Title: MQJ16.2 – ZPR1 zinc-finger domain protein, Arabidopsis thaliana

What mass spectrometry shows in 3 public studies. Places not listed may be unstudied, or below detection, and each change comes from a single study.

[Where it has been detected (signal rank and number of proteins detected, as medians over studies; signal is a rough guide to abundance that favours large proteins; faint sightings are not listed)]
- seedling	#3400 of 6800 (1 study)
- whole plant	#5200 of 10000 (1 study)

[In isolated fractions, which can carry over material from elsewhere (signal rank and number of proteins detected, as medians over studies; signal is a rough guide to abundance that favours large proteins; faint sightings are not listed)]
- cell suspension culture, soluble fraction	#990 of 6000 (1 study)